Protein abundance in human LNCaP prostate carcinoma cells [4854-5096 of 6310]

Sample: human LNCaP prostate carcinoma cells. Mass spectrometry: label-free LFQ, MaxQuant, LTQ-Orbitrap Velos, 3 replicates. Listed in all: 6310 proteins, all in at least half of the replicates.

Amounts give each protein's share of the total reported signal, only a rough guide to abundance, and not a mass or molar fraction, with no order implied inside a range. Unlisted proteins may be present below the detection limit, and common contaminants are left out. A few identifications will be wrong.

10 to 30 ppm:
- ABCB1
- ADARB1
- ANAPC10
- ATAD2
- AURKA
- cDNA FLJ56960, highly similar to Homo sapiens phosphatidylinositol 4-kinase type II (PI4KII), mRNA (B4DEP8)
- C19orf53
- C1orf50
- CD274
- CGAS
- CHMP7
- CHST14
- CHSY1
- CREB1
- CRTAP
- CTDSPL
- DENND11
- DERL1
- DIS3L2
- DNAL1
- EFR3A
- ELP4
- ENPP5
- EPB41L4B
- ERAL1
- FAM120B
- FAM193A
- FNBP1
- GINS4
- GOSR2
- GPN3
- GTF2H3
- HAUS3
- HERC1
- HIP1
- HMGN2
- IFT22
- INPP5D
- ITM2C
- KCTD18
- LAMA5
- LSM12
- LYRM1
- MAPK12
- MED15
- MEN1
- MIF4GD
- MNT
- MPDZ
- MTM1
- NANP
- NRDE2
- PEX16
- PHC3
- PHLDA1
- PLEKHA5
- PLPP3
- PLXDC2
- PLXNB1
- POLG2
- PUS10
- REPIN1
- RGPD3
- RSPRY1
- SERPINB1
- SFR1
- SLC29A1
- SNX18
- STX10
- TAF2
- TAF5
- TMEM38B
- TTF2
- TUBA8
- TUT4
- UBE3B
- ULK3
- WDR19
- ZFP91
- ZNF512B

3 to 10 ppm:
- ABRACL
- ACBD7
- ACTR5
- ADGRE5
- AGA
- AKT1S1
- ALKBH3
- AMZ2
- ARID1B
- ARNT
- ASF1A
- ATP13A3
- cDNA FLJ57214, highly similar to TBC1 domain family member 22A (B4DWA9)
- BAD
- BIRC2
- BLOC1S6
- BRD8
- BRIP1
- C1GALT1
- CASP7
- CD55
- CENPV
- CHMP3
- CIT
- CLOCK
- CMC1
- CNOT11
- COMMD6
- COQ7
- CPEB4
- DCAF16
- DDA1
- DDB2
- DHX32
- DHX35
- DKFZp434J046
- DMAC2
- DNAJB2
- DNAJC21
- DNMBP
- DOCK4
- DPH1
- DUSP11
- DVL2
- EPC2
- FAIM
- FAR1
- FBXL20
- FBXO21
- FITM2
- FKBP14
- FKBP9
- FSAF1
- FZD6
- GALNT10
- GALNT11
- GALNT4
- GATAD2B
- GGCX
- GPATCH1
- HAUS1
- HDAC10
- HELLS
- HRAS
- IFT122
- IGBP1
- INPP4A
- INSR
- ITGA4
- JUND
- KCTD3
- KDELR1
- KHDC4
- KHDRBS3
- KHNYN
- KLHDC4
- KTI12
- KYAT1
- L3MBTL2
- LAMB3
- LOX
- LRRC8C
- LUC7L
- LYSMD2
- MAP2K6
- MAPKAPK5
- MED8
- MGAT1
- MITD1
- MLPH
- MRGBP
- MTFR1
- MTMR9
- NCK2
- NCS1
- NUBP1
- ORMDL2
- OTUD7B
- PARD6B
- PARP4
- PAXIP1
- PFKFB3
- PHF14
- PHF23
- PIP5K1A
- PLA2G12A
- POLR3F
- PPP2R3A
- PTMA
- PXK
- RFT1
- RIOX1
- RMDN2
- RPS6KA4
- RRAS
- RSBN1L
- RSRC1
- SAP130
- SARM1
- SCAF8
- SCD5
- SESN2
- SETMAR
- SGPP1
- SLC25A36
- SLC26A6
- SLC37A1
- SLC38A1
- SMG7
- SMURF2
- SNX7
- SORL1
- SPTY2D1
- SRXN1
- STAG1
- STK11IP
- SUMF1
- SURF1
- TGOLN2
- THAP12
- TMEM126B
- TMPPE
- TRIM21
- TRIM3
- TSC22D2
- TWNK
- TXNDC9
- TXNIP
- UBE2L6
- UQCC6
- USP25
- VEZT
- WDFY3
- WDR45
- WDR45B
- WDR91
- ZC3HAV1L
- ZMYM1
- ZNF24
- ZNF277
- ZNF280C
- ZNFX1
- ZSWIM8